Neurospora crassa rpl-12 – Large ribosomal subunit protein uL11 [Q9C285]

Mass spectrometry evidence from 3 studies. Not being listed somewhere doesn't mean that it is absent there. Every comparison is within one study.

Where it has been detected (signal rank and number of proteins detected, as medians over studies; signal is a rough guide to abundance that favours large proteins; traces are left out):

- cultured cells  rank 260 of 3200 (2 studies, 250 to 270)
- conidia  rank 480 of 3600 (1 study)
- mycelium  rank 560 of 3600 (1 study)